# Cerebrospinal fluid proteins of aged APPPS1 mice after lifelong BACE1 inhibitor diet versus control diet

APPPS1 amyloid model mice received the BACE1 inhibitor NB-360 in their food from 1.5 to 21.5 months of age, or control pellets, and cerebrospinal fluid was then sampled. Blocking BACE1 early prevents most amyloid-beta production before plaques form. BACE1 also sheds other substrates directly, among them Sez6 and Sez6L.

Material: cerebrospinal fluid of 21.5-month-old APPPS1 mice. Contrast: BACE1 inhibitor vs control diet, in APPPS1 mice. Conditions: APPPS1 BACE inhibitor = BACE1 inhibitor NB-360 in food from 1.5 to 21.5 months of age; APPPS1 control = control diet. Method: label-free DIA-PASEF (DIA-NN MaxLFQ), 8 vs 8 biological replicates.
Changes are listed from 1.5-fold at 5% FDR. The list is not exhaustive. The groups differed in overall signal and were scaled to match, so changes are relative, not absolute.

Of 2817 proteins tested, 1 was higher and 12 lower in “APPPS1 BACE inhibitor” than in “APPPS1 control”.

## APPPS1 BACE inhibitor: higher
* Inmt (Indolethylamine N-methyltransferase) [P40936]  1.8×, 8/8 agree, q=0.04

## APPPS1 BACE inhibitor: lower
* Sez6 (Seizure protein 6) [Q7TSK2]  5.4×, 8/8 agree, q=0.0003
* Nefh (Neurofilament heavy polypeptide) [P19246]  5.3×, 8/8 agree, q=0.004
* Nefm (Neurofilament medium polypeptide) [P08553]  5×, 8/8 agree, q=0.003
* Ina (Alpha-internexin) [P46660]  4.4×, 7/7 agree, q=0.004
* Sez6l (Seizure 6-like protein) [Q6P1D5]  4.3×, 8/8 agree, q=0.0003
* Nefl (Neurofilament light polypeptide) [P08551]  4.3×, 8/8 agree, q=0.004
* Il6st (Interleukin-6 receptor subunit beta) [Q00560]  4.1×, 8/8 agree, q=0.003
* Gpnmb (Transmembrane glycoprotein NMB) [Q99P91]  4.1×, 6/6 agree, q=0.04
* Cst7 (Cystatin-F) [O89098]  3.5×, 8/8 agree, q=0.003
* Nrgn (Neurogranin) [P60761]  2.9×, 7/7 agree, q=0.004
* Trem2 (Triggering receptor expressed on myeloid cells 2) [Q99NH8]  2.7×, 8/8 agree, q=0.009
* Mapt (Microtubule-associated protein tau) [P10637]  2.4×, 8/8 agree, q=0.02

Most of the proteins lower with treatment fall into three groups. Sez6 and Sez6L are direct BACE1 substrates. Neurofilament subunits, alpha-internexin, tau and neurogranin indicate neuronal damage. Trem2, cystatin-F and GPNMB are amyloid-responsive microglial proteins. The differences therefore combine a direct effect of the drug on substrate shedding with prevention of the pathology that untreated APPPS1 mice develop.